LOC100779791, T-complex protein 1 subunit eta in Glycine max

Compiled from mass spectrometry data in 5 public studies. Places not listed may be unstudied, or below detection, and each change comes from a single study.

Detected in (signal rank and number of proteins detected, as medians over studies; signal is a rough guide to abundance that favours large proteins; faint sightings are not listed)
• tofu; no. 180 of 1300 (1 study)
• root; no. 370 of 5500 (1 study)
• seed; no. 550 of 3500 (1 study)
• miso (microbial community with Glycine max); no. 330 of 1200 (1 study)
• tempeh (microbial community with Glycine max); no. 600 of 1100 (1 study)
• radicle; no. 1100 of 3100 (1 study)
• alternative protein food; no. 1600 of 4300 (1 study)